**PA14_42010 Putative glutamine amidotransferase in Pseudomonas aeruginosa [A0A0H2Z9J7]**

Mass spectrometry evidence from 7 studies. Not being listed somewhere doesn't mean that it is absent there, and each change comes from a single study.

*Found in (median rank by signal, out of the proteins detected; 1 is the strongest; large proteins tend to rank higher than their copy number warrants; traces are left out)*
cultured cells [no. 1100 of 2600 (6 studies, 310 to 1100)]

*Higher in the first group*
10 µM calprotectin vs untreated — Pseudomonas aeruginosa PA14 cells grown in metal-replete chemically defined medium — 1.6x (n=5)

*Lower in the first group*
24 h carbon starvation (after nitrogen starvation) vs 48 h nitrogen starvation — Pseudomonas aeruginosa UCBPP-PA14 cells in MOPS minimal medium — 3.2x (n=4)